CCND2 G1/S-specific cyclin-D2, Homo sapiens

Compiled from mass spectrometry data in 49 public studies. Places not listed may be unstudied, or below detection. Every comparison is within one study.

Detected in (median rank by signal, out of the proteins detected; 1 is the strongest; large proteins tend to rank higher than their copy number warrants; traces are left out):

SeAx cells | #1600 of 3500 (1 study)
HAP1 cells | #2900 of 7000 (8 studies, middle half 2700 to 3900)
A2780 cells | #3400 of 7300 (1 study)
luminal progenitor cells | #3000 of 5800 (1 study)
LS1034 cells | #3700 of 7900 (1 study)
lentoid bodies | #4200 of 8700 (1 study)
lymphoma cell lines | #4500 of 9100 (1 study)
breast | #3900 of 5900 (1 study)
U2OS cells | #5000 of 8300 (4 studies, 3600 to 5600)
iPSC-derived midbrain progenitor cells | #4500 of 6700 (1 study)
medulloblastoma | #5100 of 8200 (1 study)
medulloblastoma tumor | #5100 of 8300 (1 study)
MM.1S cells | #5300 of 8300 (1 study)
OPM-2 cells | #5300 of 8100 (1 study)
HEK293 cells | #5600 of 8700 (1 study)
lung endothelial cells | #5900 of 8500 (1 study)
aortic endothelial cells | #5900 of 8600 (1 study)
brain endothelial cells | #5900 of 8500 (1 study)

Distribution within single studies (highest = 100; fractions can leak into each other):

CCRF-SB cells 100, TALL-104 cells 90, COG-LL-356h cells 82, COG-LL-394h cells 29, down to 380 cells 5

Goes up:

primary B cells isolated from human peripheral blood and cultured; EBV infection (2 days) vs uninfected: 6.7x (n=3)
primary B cells isolated from human peripheral blood and cultured; EBV infection (4 days) vs uninfected: 8.5x (n=3)
primary B cells isolated from human peripheral blood and cultured; EBV infection (7 days) vs uninfected: 11x (n=3)
primary B cells isolated from human peripheral blood and cultured; EBV infection (14 days) vs uninfected: 13x (n=3)
primary B cells isolated from human peripheral blood and cultured; EBV infection (28 days) vs uninfected: 10x (n=3)
embryoid bodies differentiated from human hi12 iPSCs vs human hi12 induced pluripotent stem cells; embryoid bodies vs iPSCs: 1.6x (n=3)
embryoid bodies differentiated from human H9 embryonic stem cells vs human H9 embryonic stem cells; embryoid body differentiation vs undifferentiated stem cells: 1.6x (n=3)
human HEK293T cells; MLN4924 (2 µM, 6 h) vs DMSO: 7.1x (n=3)
human HEK293T cells; MLN4924 (2 µM, 24 h) vs DMSO: 5.4x (n=3)
human HEK293T cells; MG132 vs DMSO in complete medium: quantified only in MG132 complete (n=4)
hepatic progenitor cells (day 9 of differentiation) derived from human embryonic stem cells; HNF4A DNA-binding domain deletion vs wild type, at day 9: 3.4x (n=4)
hepatic progenitor cells (day 9 of differentiation) derived from human embryonic stem cells; HNF4A SUMO consensus motif mutant (K365R, D367A) vs wild type, at day 9: 1.8x (n=4)
human induced pluripotent stem cells differentiated into keratinocytes in culture; passage 0 vs day 17 of differentiation: 2.3x (n=5)
immortalized human KM155C25 skeletal muscle satellite cells; differentiation day 1 (24 h) vs proliferating myoblasts (day -1): 1.3x (n=3)
early-stage non-small cell lung cancer tumours; squamous cell carcinoma vs adenocarcinoma: 1.5x (n=32)
human MDA-MB-231 triple-negative breast cancer cells; cisplatin-resistant vs cisplatin-sensitive: 1.9x (n=3)
human MDA-MB-231 breast cancer cells; palbociclib (7 days) vs DMSO, in serum-containing medium: 2x (n=2)
human MDA-MB-231 breast cancer cells; palbociclib (7 days) vs DMSO, serum-free medium for the last 24 h: 1.5x (n=3)

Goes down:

primary normal human bronchial epithelial cells (NHBE) grown in culture; DZNep vs vehicle, mock-infected: 3.5x (n=6)
primary normal human bronchial epithelial cells (NHBE) grown in culture; SARS-CoV-2 infection vs mock, both vehicle-treated: 3.2x (n=6)
cultured human cells (FamC set); Torin vs DMSO: 1.7x (n=4)
human HEK cells with inducible His-tagged SPG7; doxycycline-induced SPG7 E409Q vs uninduced (DMSO): 2.3x (n=5)
human iPSC-derived cells carrying doxycycline-inducible NGN2, cultured feeder-free; day 7 of neuronal induction vs undifferentiated iPSCs: 2.7x (n=3)
human MM.1S multiple myeloma cells; E14 (1 µM, 18 h) vs DMSO: 4.8x (n=4)
human PaTu-8902 pancreatic cancer cells; 5 uM brequinar (7 days) vs DMSO: 2.3x (n=3)

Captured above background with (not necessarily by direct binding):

anti-FLAG pull-downs from human CHLA-06 atypical teratoid rhabdoid tumor cells; 3xFLAG-AMBRA1 pull-down vs 3xFLAG alone, both with pevonedistat: 2.8x (n=5)

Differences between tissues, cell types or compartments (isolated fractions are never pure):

Homo sapiens CD4+ T cells; membrane/organelle fraction vs cytosol, resting cells: 2x lower (n=3)

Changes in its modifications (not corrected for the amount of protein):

K45 acetylation (P30279): human HAP1 cells; MS-275 (3 µM, 24 h) vs untreated: 1.5x higher (n=3)
K45 acetylation (P30279): human HAP1 cells; catalytically inactive HDAC1 transgene vs wild type: 2.1x higher (n=3)
K45 acetylation (P30279): human HAP1 cells; catalytically inactive HDAC2 transgene vs wild type: 2.2x higher (n=3)
K45 acetylation (P30279): human HAP1 cells; HDAC2 knockout with catalytically inactive HDAC2 vs wild type: 2.3x higher (n=3)
S269 phosphorylation (P30279): human U2OS cells; longdaysin (10 µM, 48 h) vs DMSO: 1.4x higher (n=3)
S271 phosphorylation (P30279): patient-derived glioblastoma stem-like cells grown in culture; Humanin (200 nM, 12 h) vs untreated: 2.6x higher (n=3)
S271 phosphorylation (P30279): human pluripotent stem cells differentiating into cerebral organoids; 4 days vs 0 min of differentiation: 1.8x higher (n=4)
S271 phosphorylation (P30279): human pluripotent stem cells differentiating into cerebral organoids; 8 days vs 0 min of differentiation: 1.7x higher (n=4)
S271 phosphorylation (P30279): human U2OS cells; thapsigargin (1 h) vs DMSO control: 3.1x lower (n=4)
S271 phosphorylation (P30279): human U2OS cells; thapsigargin with PERK inhibitor (2 h) vs thapsigargin alone (1 h): 2.8x higher (n=4)
T280 phosphorylation (P30279): human MM.1S multiple myeloma cells; z-VAD-FMK added to carfilzomib vs carfilzomib alone: 3.1x higher (n=3)